Title: Mus musculus Scin (Scinderin)

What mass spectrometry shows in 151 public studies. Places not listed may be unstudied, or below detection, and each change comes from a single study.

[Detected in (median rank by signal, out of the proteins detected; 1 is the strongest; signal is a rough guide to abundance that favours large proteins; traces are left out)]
- mast cells; #73 of 6600 (1 study)
- Ba/F3 cells; #160 of 3900 (2 studies, 120 to 200)
- colonic mucus; #100 of 1500 (1 study)
- small intestine; #190 of 5200 (3 studies, 180 to 580)
- distal colon; #210 of 6000 (1 study)
- osteoclasts; #210 of 3400 (1 study)
- proximal colon; #350 of 5900 (1 study)
- kidney (Mus musculus with Mouse kidney parvovirus); #210 of 2100 (1 study)
- ileum; #210 of 1600 (3 studies, 180 to 470)
- colon epithelial cells; #390 of 4700 (5 studies, 260 to 3100)
- large intestine; #490 of 7300 (1 study)
- jejunum; #390 of 4500 (4 studies, 140 to 690)
- cornea; #180 of 1000 (2 studies, 180 to 190)
- cortical thymic epithelial cells; #320 of 2900 (1 study)
- intestine; #470 of 6000 (4 studies, 160 to 2400)
- colon; #390 of 3300 (12 studies, middle half 300 to 1200)
- ear dermis; #300 of 2000 (1 study)
- intestinal epithelial cells; #610 of 7300 (1 study)
- cornea (Mus musculus with Homo sapiens); #220 of 830 (1 study)
- tear fluid; #280 of 1300 (2 studies, 260 to 300)
- cecum; #520 of 4200 (1 study)
- small intestine epithelium; #550 of 4200 (2 studies, 340 to 760)
- colon epithelium (Mus musculus with Citrobacter rodentium); #700 of 6300 (1 study)
- kidney; #630 of 5100 (27 studies, middle half 510 to 910)
- Paneth cells; #650 of 4600 (1 study)
- Paneth cells (Mus musculus with Salmonella enterica); #710 of 4600 (1 study)
- feces (microbial community with Mus musculus); #300 of 750 (1 study)
- nucleus pulposus; #730 of 4300 (1 study)
- mIMCD-3 cells; #800 of 5100 (2 studies, 360 to 1200)
- cochlea; #450 of 1500 (1 study)
- ileum (Mus musculus with Schistosoma mansoni); #400 of 1100 (1 study)
- back skin dermis; #530 of 1900 (1 study)
- preMegE bone marrow progenitors; #830 of 4200 (1 study)
- preCFU-E bone marrow progenitors; #860 of 4400 (1 study)
- induced regulatory T cells; #930 of 3800 (1 study)
- T cells; #1300 of 6500 (2 studies, 780 to 1800)
- glomerulus; #1100 of 4200 (5 studies, 740 to 3300)
- sperm; #1100 of 4600 (2 studies, 810 to 1400)
- kidney tubules; #1300 of 6100 (2 studies, 1100 to 1500)
- paw skin; #1400 of 6900 (2 studies, 1400 to 1500)
- abscess interface (Mus musculus with Staphylococcus aureus); #810 of 2200 (1 study)
- intestinal crypts; #1100 of 3800 (2 studies, 240 to 1900)
- glomerular endothelial cells; #1200 of 4000 (1 study)
- colon (Mus musculus with Citrobacter rodentium); #1300 of 4700 (1 study)
- alveolar type 2 cells; #1200 of 3700 (1 study)
- kidney abscess (Mus musculus with Staphylococcus aureus); #920 of 2100 (1 study)
- thoracic aorta; #1800 of 7900 (1 study)
- blood basophils; #1300 of 3700 (1 study)
- glomeruli; #2200 of 9700 (1 study)
- kidney medullary cells; #1500 of 4200 (1 study)
- thymus; #2000 of 7800 (3 studies, 1700 to 2100)
- renal proximal tubule cells; #1000 of 2000 (1 study)
- lymph node T cells; #2000 of 7000 (1 study)
- prostate; #1300 of 3100 (2 studies, 1000 to 1600)
- kidney glomerulus; #2300 of 8800 (1 study)
- forepaw; #1600 of 3500 (1 study)
- skin; #2000 of 5400 (2 studies, 380 to 3600)
- podocytes; #1600 of 3500 (1 study)
- bEnd.3 cells; #2000 of 5300 (2 studies, 1000 to 3100)
- brain endothelial cells; #2400 of 7200 (1 study)
- bone marrow-derived dendritic cells; #1600 of 3200 (1 study)
- CD4+ T cells; #2500 of 7100 (4 studies, 1100 to 3900)
- saliva; #1600 of 2700 (1 study)
- cytotoxic T cells; #2700 of 6400 (4 studies, 1400 to 4200)
- heart left ventricle; #2600 of 5100 (1 study)
- lineage-negative bone marrow cells; #2300 of 4000 (1 study)
- astrocytes; #3000 of 6200 (1 study)
- brain; #3900 of 10000 (2 studies, 3100 to 4600)
- blood myeloid cells; #3200 of 6000 (1 study)
- forebrain; #3600 of 7600 (1 study)
- dorsal root ganglion; #3800 of 7900 (3 studies, 3100 to 5000)
- spinal cord macrophages; #4200 of 8400 (1 study)
- bone marrow-derived macrophages; #4000 of 7100 (2 studies, 3800 to 4100)
- sciatic nerve; #4400 of 7000 (3 studies, 3800 to 4600)
- Th2 cells; #4800 of 7200 (1 study)
- testis; #5900 of 9600 (2 studies, 4900 to 6800)
- visceral adipose tissue; #5800 of 8700 (1 study)
- subcutaneous adipose tissue; #6000 of 8700 (1 study)

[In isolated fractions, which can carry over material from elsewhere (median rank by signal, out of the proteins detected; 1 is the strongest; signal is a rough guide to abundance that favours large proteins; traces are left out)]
- intestinal organoids, mitochondria; #100 of 2700 (1 study)
- placenta, extracellular vesicles; #240 of 1200 (1 study)
- small intestine, extracellular vesicles; #210 of 900 (1 study)
- kidney, extracted fraction; #610 of 2300 (1 study)
- kidney, nuclear extract; #1200 of 7200 (1 study)

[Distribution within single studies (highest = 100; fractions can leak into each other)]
- kidney 100, brain 10, liver 10
- kidney 100, liver 18, brain 15
- large intestine 100, small intestine 62, kidney 36, spleen 4, down to bone marrow 3
- paw skin 100, dorsal root ganglion 24, sciatic nerve 22, dorsal spinal cord 5
- fractions of 4T1 cells: 2800 g pellet 100, large extracellular vesicles 77, blebbisomes 44, motile vesicles 38, down to small extracellular vesicles 25

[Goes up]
- mouse Ba/F3 cells expressing FLT3-ITD with the insertion in the juxtamembrane domain | quizartinib (24 h) vs untreated | 2x (n=4)
- mouse Ba/F3 cells expressing FLT3-ITD with the insertion in the tyrosine kinase domain | quizartinib (24 h) vs untreated | 1.7x (n=4)
- primary CD4+ T cells from mice transduced with a Foxk1 vector vs primary CD4+ T cells from mice transduced with an empty vector | FOXK1 overexpression vs empty vector, both activated with CD3/CD28 for 24 h | 1.6x (n=4)
- primary CD4+ T cells from mice transduced with a Foxk1 vector vs primary CD4+ T cells from mice transduced with an empty vector | FOXK1 overexpression vs empty vector, both activated with CD3/CD28 for 48 h | 2x (n=4)
- primary CD4+ T cells from mice transduced with an empty vector | CD3/CD28 activation for 24 h vs non-stimulated, empty vector | 1.8x (n=4)
- primary CD4+ T cells from mice transduced with an empty vector | CD3/CD28 activation for 48 h vs non-stimulated, empty vector | 6.2x (n=4)
- anti-CD3-activated CD8 T cells from spleens of OT-I/Cas9 mice, expanded in culture | Tmed10 knockout vs non-targeting control sgRNA | 1.6x (n=6)
- mouse CD8 T cells activated and expanded in culture for 8 days | Dot1l knockout vs wild type | 5.3x (n=4)
- mouse CD8 T cells activated and expanded in culture for 8 days | SGC-0946 vs DMSO | quantified only in SGC-0946 (n=4)
- cecum of adult female C57BL/6J mice | germ-free vs conventional microbiota | 2.1x (n=7)
- EpCAM+ colonic epithelial cells sorted from distal colon of C57BL/6 mice | C. rodentium-attached vs non-attached cells, wild-type infection at 6 dpi | 1.8x (n=3)
- EpCAM+ colonic epithelial cells sorted from distal colon of C57BL/6 mice | C. rodentium-attached vs non-attached cells, CRM12 infection at 6 dpi | 1.7x (n=3)
- tibial cortical bone of adult male C57BL/6JCrl mice with bone marrow removed | adenine-induced chronic kidney disease vs control diet, both vehicle-treated | 2.1x (n=5)
- mouse small intestinal organoids grown in culture | hymeglusin vs untreated control | 2.2x (n=3)
- mini-gut organoids grown from mouse Lgr5+ intestinal stem cells in Matrigel | differentiated enterocyte-like state (Wnt inhibition with IWP-2) vs crypt-like state (Wnt stimulation with CHIR99021) | 550x (n=3)
- mini-gut organoids grown in Matrigel from mouse Lgr5+ intestinal stem cells | differentiated (Wnt inhibition, IWP-2) vs crypt-like (Wnt stimulation, CHIR99021) | 580x (n=3)
- kidney of adult mice | unilateral ureteral obstruction vs sham operation | 4x (n=5)
- extracted fraction of kidneys from mice | Pkd1nl/nl vs wild type | 2.1x (n=4)
- kidney of mice with hepatocyte-specific Uox deletion and control mice | liver-specific Uox knockout vs control | 1.7x (n=6)
- cultured primary mouse mast cells | IgE and IL-4 vs untreated | 1.6x (n=4)
- cultured primary mouse mast cells | IL-4 and IL-33 vs untreated | 1.6x (n=4)
- cultured primary mouse mast cells | IgE, IL-4 and IL-33 vs untreated | 2x (n=4)
- Wnk1 fl/- MLL-AF9 mouse leukaemia cells grown in culture | 4-hydroxytamoxifen-induced Wnk1 deletion vs ethanol | 1.4x (n=4)
- FACS-sorted preCFU-E progenitors (Lin- Sca-1- c-kit+ CD41- FcgRII/III- CD150+ CD105+) from mouse bone marrow | Ptbp1 knockout vs wild type | 2.2x (n=3)
- FACS-sorted preMegE progenitors (Lin- Sca-1- c-kit+ CD41- FcgRII/III- CD150+ CD105-) from mouse bone marrow | Ptbp1 knockout vs wild type | 2.9x (n=3)
- prostate tissue of mice | hormone pellet (8 weeks) vs untreated | 3.8x (n=7)
- sciatic nerve of C57BL/6J mice | 14-week-old vs 4-week-old females | 1.7x (n=3)
- murine T cells | hypoxia vs normoxia, wild type | 7.3x (n=4)
- in vitro polarised CD4+ T cells from spleen and lymph nodes of mice | pathogenic Th2 (TSLP + anti-GITR) vs classical Th2 polarisation, in HDAC1 knockout cells | 3.9x (n=4)

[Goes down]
- CD8+ T cells from wild-type mice | CD3/CD28 stimulation for 48 h vs not stimulated, Foxk1 knockout | quantified only in KO unstimulated (n=4)
- colon of adult C57BL/6 mice | DSS-induced colitis vs healthy control | 2.2x (n=2)
- isolated colonic epithelial cells of mice | epithelial Dhps deletion vs floxed control, both infected with Citrobacter rodentium | 1.9x (n=3)
- EpCAM+ colonic epithelial cells sorted from distal colon of C57BL/6 mice | wild-type C. rodentium-attached cells (6 dpi) vs uninfected | 2.9x (n=3)
- EpCAM+ colonic epithelial cells sorted from distal colon of C57BL/6 mice | CRM12 C. rodentium-attached cells (6 dpi) vs uninfected | 2.2x (n=3)
- in vitro activated cytotoxic T lymphocytes from mouse, maintained in IL-2 | Usp30 knockout vs wild type, both restimulated with anti-CD3 for 4.5 h | 2.1x (n=4)
- in vitro activated cytotoxic T lymphocytes from mouse, maintained in IL-2 | Usp30 knockout vs wild type, both restimulated with anti-CD3 for 4.5 h plus cycloheximide | 3.2x (n=4)
- intestinal epithelial cells isolated from the colon of mice | wild-type Citrobacter rodentium infection vs uninfected | 3.7x (n=2)
- mitochondria-enriched fractions from early-passage intestinal organoids of C57BL/6 mice | Keap1 knockdown vs wild type | 3x (n=3)
- sciatic nerve of 4-week-old female mice | spared nerve injury vs sham surgery, 14 days after | 1.7x (n=5)
- sciatic nerve of 4-week-old male mice | spared nerve injury vs sham surgery, 14 days after | 1.8x (n=6)
- back skin of adult mice | imiquimod with vehicle gel vs vehicle gel only | 2.7x (n=6)
- tears of adult female mice | corneal abrasion (18 h) vs basal, in Pax6+/- mutant mice | 1.6x (n=5)
- tears of adult male mice | corneal abrasion (18 h) vs basal, in Pax6+/- mutant mice | 2x (n=5)
- tears of adult female mice | Pax6+/- mutant vs Pax6+/+ control, basal tears | 2.1x (n=5)

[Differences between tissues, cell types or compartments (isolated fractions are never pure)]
- extracellular vesicles from mouse 4T1 breast cancer cells | MoVes vs small EVs | 1.7x higher (n=3)
- extracellular vesicles from mouse 4T1 breast cancer cells | MoVes vs large EVs | 2.3x lower (n=3)
- Mus musculus | dorsal spinal cord vs dorsal root ganglia | 5x lower (n=6)
- Mus musculus | kidney vs brain | 9.4x higher (n=2)
- Mus musculus | kidney vs brain | 6.3x higher (n=2)
- Mus musculus nuclear extract | kidney vs liver, ZT4 | quantified only in Kidney ZT4 (n=3)
- Mus musculus nuclear extract | kidney vs liver, ZT10 | quantified only in Kidney ZT10 (n=3)
- Mus musculus | Lgr5-high cells vs Lgr5-low cells | 3.7x lower (n=12)
- Mus musculus | mesangial cells vs endothelial cells | 11x lower (n=5)
- Mus musculus T-cell blasts | exosomes vs parental cell lysate | 18x higher (n=3)
- Mus musculus | thymus vs spleen | quantified only in thymus (n=3)

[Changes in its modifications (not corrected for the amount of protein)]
- S602 phosphorylation (Q60604): mouse Ba/F3 cells expressing FLT3-ITD with the insertion in the juxtamembrane domain | quizartinib (24 h) vs untreated | 1.9x higher (n=4)